**HDGF Uncharacterized protein in Cavia porcellus**

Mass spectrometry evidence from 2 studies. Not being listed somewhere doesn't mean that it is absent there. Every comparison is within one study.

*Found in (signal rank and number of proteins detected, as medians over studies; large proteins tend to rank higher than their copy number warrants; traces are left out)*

• retina [no. 410 of 6600 (1 study)]
• choroid [no. 690 of 6700 (1 study)]
• sclera [no. 700 of 6100 (1 study)]

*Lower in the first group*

• aortic constriction plus isoproterenol heart failure vs sham control — left ventricle free wall of guinea pig hearts — 1.3-fold (n=4)